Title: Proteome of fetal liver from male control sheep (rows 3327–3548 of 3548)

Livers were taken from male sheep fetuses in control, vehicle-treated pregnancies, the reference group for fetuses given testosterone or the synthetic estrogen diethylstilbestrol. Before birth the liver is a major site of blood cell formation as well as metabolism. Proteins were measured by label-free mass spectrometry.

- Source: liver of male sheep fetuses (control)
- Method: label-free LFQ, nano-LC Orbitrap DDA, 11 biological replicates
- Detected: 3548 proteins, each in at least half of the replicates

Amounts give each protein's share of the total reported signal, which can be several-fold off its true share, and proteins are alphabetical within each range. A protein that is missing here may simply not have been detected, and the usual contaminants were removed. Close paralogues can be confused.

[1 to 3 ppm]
gene	description	matched species
A0A0F6PAT5	RNA-dependent RNA polymerase	Porcine reproductive and respiratory syndrome virus
ABCC6	ATP binding cassette subfamily C member 6	Ovis aries
ACOT8	Acyl-CoA thioesterase 8	Ovis aries
ACOX3	Acyl-coenzyme A oxidase	Bos taurus
ACTR3B	ARP3 actin related protein 3 homolog B	Sus scrofa
ADO	2-aminoethanethiol dioxygenase	Bos taurus
AK1	Adenylate kinase isoenzyme 1	Bos taurus
ANKS1A	Ankyrin repeat and sterile alpha motif domain containing 1A	Equus caballus
ARHGEF10L	Rho guanine nucleotide exchange factor 10 like	Equus caballus
bcnt	Bcnt protein	Capra hircus
BMF	Bcl2 modifying factor	Bos taurus
C1QC	Complement C1q C chain	Ovis aries
CHMP1A	Charged multivesicular body protein 1A	Bos taurus
COL14A1	Collagen type XIV alpha 1 chain	Bos taurus
COL18A1	Collagen type XVIII alpha 1 chain	Ovis aries
COL5A2	Collagen type V alpha 2 chain	Ovis aries
COMMD5	COMM domain containing 5	Ovis aries
COPS7B	COP9 signalosome complex subunit 7b	Bos taurus
COQ6	Ubiquinone biosynthesis monooxygenase COQ6, mitochondrial	Ovis aries
CSRP2	Cysteine-rich protein	Sus scrofa
CST3	Cystatin-C	Bos taurus
CYP1A2	Cytochrome P450	Ovis aries
CYP2E1	Cytochrome P450 family 2 subfamily E member 1	Ovis aries
CYP7B1	Cytochrome P450 family 7 subfamily B member 1	Ovis aries
DCN	Decorin	Ovis aries
DCTN5	Dynactin subunit 5	Sus scrofa
DHRS7B	Dehydrogenase/reductase SDR family member 7B	Bos taurus
DPF2	Double PHD fingers 2	Bos taurus
DYNC1LI2	Uncharacterized protein	Sus scrofa
EFCAB14	EF-hand calcium binding domain 14	Bos taurus
EIF2B5	Eukaryotic translation initiation factor 2B subunit epsilon	Equus caballus
EIF2D	Eukaryotic translation initiation factor 2D	Ovis aries
EPB42	Erythrocyte membrane protein band 4.2	Ovis aries
ERICH5	Glutamate rich 5	Ovis aries
ERLIN1	Erlin-1	Capra hircus
ERMP1	Endoplasmic reticulum metallopeptidase 1	Ovis aries
EVL	Uncharacterized protein	Sus scrofa
EXOC3	Exocyst complex component 3	Ovis aries
F1MUU9	Uncharacterized protein	Bos taurus
F6QZ61	NADP-dependent oxidoreductase domain-containing protein	Equus caballus
F6VDI5	6-pyruvoyl tetrahydrobiopterin synthase	Equus caballus
FUBP3	Far upstream element binding protein 3	Sus scrofa
G6PC	Glucose-6-phosphatase	Ovis aries
GABARAPL1/GABARAP	Gamma-aminobutyric acid receptor-associated protein-like 1	Bos taurus
GGH	Gamma-glutamyl hydrolase	Bos taurus
GHITM	Growth hormone-inducible transmembrane protein-like protein	Equus caballus
GID8	Glucose-induced degradation protein 8 homolog	Bos taurus
GK5	Glycerol kinase 5 (putative)	Ovis aries
GLB1L	Galactosidase beta 1 like	Sus scrofa
GLTPD2	Glycolipid transfer protein domain containing 2	Ovis aries
GPN3	GPN-loop GTPase 3	Bos taurus
GRIA2	Glutamate receptor, ionotropic, AMPA 2	Bos taurus
HAO2	Hydroxyacid oxidase 2	Ovis aries
HCCS	Holocytochrome c-type synthase	Bos taurus
HDAC10	Histone deacetylase	Bos taurus
HDAC10	Histone deacetylase	Ovis aries
HGD	Homogentisate 1,2-dioxygenase	Sus scrofa
HMOX2	Heme oxygenase (Decycling) 2	Bos taurus
HS1BP3	HCLS1 binding protein 3	Bos taurus
HSPA6	Heat shock 70kDa protein 6 (HSP70B)	Sus scrofa
ICAM2	Uncharacterized protein	Ovis aries
IRF6	Interferon regulatory factor 6	Bos taurus
KANK2	KN motif and ankyrin repeat domains 2	Ovis aries
KIF1BP	KIF1 binding protein	Equus caballus
KIFC1	Kinesin-like protein	Ovis aries
KLHL14	Kelch like family member 14	Bos taurus
LCP2	Lymphocyte cytosolic protein 2	Ovis aries
LIN7A	Protein lin-7 homolog A	Bos taurus
LOC101104482	Uncharacterized protein	Ovis aries
LOC101106641	Uncharacterized protein	Ovis aries
LOC101116548	Uncharacterized protein	Ovis aries
LOC101117764	UDP-glucuronosyltransferase	Ovis aries
LOC101119566	Olfactory receptor	Bos taurus
LOC107131189	protein-synthesizing GTPase	Bos taurus
LOC782430	Olfactory receptor	Bos taurus
LRRC47	LRRC47 protein	Bos taurus
LTBP4	Latent transforming growth factor beta binding protein 4	Ovis aries
MAIP1	m-AAA protease-interacting protein 1, mitochondrial	Bos taurus
MARS2	Methionine--tRNA ligase, mitochondrial	Bos taurus
MIEN1	Migration and invasion enhancer 1	Ovis aries
MINPP1	Multiple inositol-polyphosphate phosphatase 1	Ovis aries
MMAB	Methylmalonic aciduria (cobalamin deficiency) cblB type	Sus scrofa
mpugt1A6	UDP-glucuronosyltransferase	Sus scrofa
MRPL10	Large ribosomal subunit protein uL10m	Bos taurus
MRPL21	Large ribosomal subunit protein bL21m	Bos taurus
MRPL28	Large ribosomal subunit protein bL28m	Bos taurus
MST1	Hepatocyte growth factor-like protein	Bos taurus
MT-ATP6	ATP synthase F(0) complex subunit a	Ovis aries
MVP	Major vault protein	Bos taurus
MYO1F	Myosin IF	Ovis aries
NDUFA7	NADH dehydrogenase [ubiquinone] 1 alpha subcomplex subunit 7	Bos taurus
NEK10	Uncharacterized protein	Ovis aries
NELFA	Negative elongation factor complex member A	Ovis aries
NLRX1	NLR family member X1	Ovis aries
NME7	NME/NM23 family member 7	Sus scrofa
NOP10	NOP10 ribonucleoprotein	Bos taurus
NT5C	5, 3-nucleotidase, cytosolic	Sus scrofa
NT5DC2	5-nucleotidase domain containing 2	Bos taurus
NUDT7_1	Nudix (Nucleoside diphosphate linked moiety X)-type motif 7, variant 1	Sus scrofa
NUP50	Nucleoporin 50	Ovis aries
NUP54	Uncharacterized protein	Sus scrofa
NUP88	Nucleoporin 88	Ovis aries
OCIAD2	OCIA domain-containing protein 2	Bos taurus
OPG084	RNA helicase NPH-II	Vaccinia virus
OSMR	Uncharacterized protein	Bos taurus
PELP1	Proline, glutamate and leucine rich protein 1	Ovis aries
PEX11G	Peroxisomal biogenesis factor 11 gamma	Bos taurus
PHKA2	Phosphorylase b kinase regulatory subunit	Ovis aries
PIP5K1C	Phosphatidylinositol-4-phosphate 5-kinase type 1 gamma	Sus scrofa
PIR	Uncharacterized protein	Bos taurus
PLCB3	Phosphoinositide phospholipase C	Bos taurus
PLCL2	Phosphoinositide phospholipase C	Ovis aries
PLK1	Serine/threonine-protein kinase PLK	Ovis aries
PLXNB2	Plexin B2	Ovis aries
POLD1	DNA polymerase delta catalytic subunit	Bos taurus
POLR2D	DNA-directed RNA polymerase II subunit RPB4	Bos taurus
POLR2J	DNA-directed RNA polymerase II subunit RPB11	Bos taurus
PPIE	Peptidyl-prolyl cis-trans isomerase E	Bos taurus
PPP2R5E	Serine/threonine-protein phosphatase 2A 56 kDa regulatory subunit epsilon isoform	Bos taurus
PPP6R1	Protein phosphatase 6 regulatory subunit 1	Ovis aries
PRAME	Uncharacterized protein	Bos taurus
PRMT9	Protein arginine methyltransferase 9	Ovis aries
PTGIS	Prostaglandin I2 synthase	Ovis aries
PTOV1	Prostate tumor-overexpressed gene 1 protein homolog	Bos taurus
PTPN12	Tyrosine-protein phosphatase	Ovis aries
PTPRK	Protein tyrosine phosphatase, receptor type K	Equus caballus
PXMP4	Peroxisomal membrane protein 4	Bos taurus
RAB32	RAB32, member RAS oncogene family	Bos taurus
RFC2	Replication factor C subunit 2	Bos taurus
RNF170	Ring finger protein 170	Equus caballus
RNPEP	Arginyl aminopeptidase	Ovis aries
RPL22L1	60S ribosomal protein L22-like 1	Bos taurus
RRAS	related Ras Viral (R-ras) oncogene homolog	Bos taurus
S100A8	S100 calcium binding protein A8	Ovis aries
SAPS3	Sporulation-induced transcript 4-associated protein SAPLa	Equus caballus
SERPINA3-5	Serpin A3-5	Bos taurus
SERPINF1	Pigment epithelium-derived factor	Sus scrofa
SKAP2	Src kinase-associated phosphoprotein 2	Bos taurus
SLA-2	MHC class I antigen	Sus scrofa
SLC35D1	Solute carrier family 35 member D2-like protein	Bos taurus
SLC39A7	Zinc transporter SLC39A7	Ovis aries
SLC4A1AP	Solute carrier family 4 member 1 adaptor protein	Ovis aries
SLC9A9	Sodium/hydrogen exchanger	Ovis aries
SMCR8	Smith-Magenis syndrome chromosome region, candidate 8	Ovis aries
SMG9	SMG9, nonsense mediated mRNA decay factor	Ovis aries
SMOC1	SPARC related modular calcium binding 1	Bos taurus
SOWAHC	Sosondowah ankyrin repeat domain family member C	Ovis aries
STAB1	Stabilin 1	Bos taurus
STAG2	Stromal antigen 2	Sus scrofa
STX5	Syntaxin-5	Bos taurus
SZRD1	SUZ RNA-binding domain-containing	Bos taurus
TBC1D10B	TBC1 domain family member 10B	Ovis aries
TBCE	Tubulin folding cofactor E	Ovis aries
TOMM20	Mitochondrial import receptor subunit TOM20 homolog	Bos taurus
TOP2B	DNA topoisomerase 2	Bos taurus
TOR1A	Torsin	Bos taurus
TUBGCP2	Gamma-tubulin complex component	Bos taurus
U2SURP	U2 snRNP associated SURP domain containing	Equus caballus
UBE2R2	Ubiquitin conjugating enzyme E2 R2	Ovis aries
UBLCP1	Ubiquitin-like domain-containing CTD phosphatase 1	Bos taurus
UBXN6	UBX domain protein 6	Ovis aries
USP29	Ubiquitin specific peptidase 29	Ovis aries
VPS51	VPS51, GARP complex subunit	Equus caballus
VRK3	Vaccinia related kinase 3	Sus scrofa
VWA5A	von Willebrand factor A domain containing 5A	Bos taurus
W5P5R4	Uncharacterized protein	Ovis aries
W5PKM2	Uncharacterized protein	Ovis aries
WASF3	WAS protein family member 3	Sus scrofa
WIPF1	WAS/WASL interacting protein family member 1	Sus scrofa
XPNPEP2	X-prolyl aminopeptidase 2	Ovis aries
YES1	Tyrosine-protein kinase	Bos taurus
ZNRF2	ZNRF2 protein	Bos taurus

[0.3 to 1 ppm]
symbol	name	matched species
ACADL	Acyl-Coenzyme A dehydrogenase, long chain	Bos taurus
C8B	Complement C8 beta chain	Ovis aries
CNOT9	CCR4-NOT transcription complex subunit 9	Bos taurus
CSN2	Beta-casein	Capra hircus
D2HGDH	D-2-hydroxyglutarate dehydrogenase, mitochondrial	Bos taurus
DCAKD	Dephospho-CoA kinase domain containing	Equus caballus
DCTN3	Dynactin subunit 3	Bos taurus
DOLPP1	Dolichyldiphosphatase 1	Bos taurus
DUS3L	tRNA-dihydrouridine(47) synthase	Ovis aries
ELMSAN1	ELM2 and Myb/SANT domain containing 1	Ovis aries
ENTPD4	Ectonucleoside triphosphate diphosphohydrolase 4	Bos taurus
EPM2A	EPM2A, laforin glucan phosphatase	Bos taurus
LDHD	Lactate dehydrogenase D	Bos taurus
LOC100523167	Olfactory receptor	Sus scrofa
LRG1	Leucine rich alpha-2-glycoprotein 1	Ovis aries
LSM6	Uncharacterized protein	Bos taurus
MALSU1	Mitochondrial assembly of ribosomal large subunit 1	Ovis aries
MAN2B1	Lysosomal alpha-mannosidase	Bos taurus
MITF	Microphthalmia-associated transcription factor variant MITF-M(+)	Equus caballus
MMAA	MMAA protein	Bos taurus
NECTIN3	Nectin cell adhesion molecule 3	Bos taurus
NUBPL	Nucleotide binding protein like	Bos taurus
ORF1a	Non-structural protein	Porcine reproductive and respiratory syndrome virus
PCDHB5	Protocadherin beta 5	Sus scrofa
POLE3	DNA polymerase epsilon subunit 3	Bos taurus
PPBP	C-X-C motif chemokine	Ovis aries
PPP1R21	Protein phosphatase 1 regulatory subunit 21	Ovis aries
PREY	Protein preY, mitochondrial	Bos taurus
PTMS	Parathymosin	Bos taurus
RENBP	N-acylglucosamine 2-epimerase	Bos taurus
RNASEH2B	Ribonuclease H2 subunit B	Bos taurus
RRP9	Ribosomal RNA processing 9, U3 small nucleolar RNA binding protein	Ovis aries
SLC37A4	Uncharacterized protein	Bos taurus
SLC38A3	Solute carrier family 38 member 3	Ovis aries
SMARCE1	SWI/SNF related, matrix associated, actin dependent regulator of chromatin, subfamily e, member 1	Sus scrofa
TBL3	Transducin beta like 3	Ovis aries
THUMPD3	THUMP domain containing 3	Ovis aries
TMEM126A	Transmembrane protein 126A	Bos taurus
TRIM24	Tripartite motif containing 24	Bos taurus
VP2	Outer capsid protein	African horse sickness virus 2
VPS36	Vacuolar protein sorting 36 homolog	Ovis aries
VPS37C	VPS37C, ESCRT-I subunit	Ovis aries
XPC	XPC complex subunit, DNA damage recognition and repair factor	Bos taurus
ZC3HC1	Zinc finger C3HC-type containing 1	Ovis aries

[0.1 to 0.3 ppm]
id	name	matched species
CCNT1	Cyclin T1	Ovis aries
LGALS8	Galectin	Ovis aries
MTARC2	Mitochondrial amidoxime reducing component 2	Bos taurus
W5NV16	Uncharacterized protein	Ovis aries
W5P374	Ribosomal protein L15	Ovis aries

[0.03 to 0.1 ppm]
symbol	description
SDHD	Succinate dehydrogenase [ubiquinone] cytochrome b small subunit, mitochondrial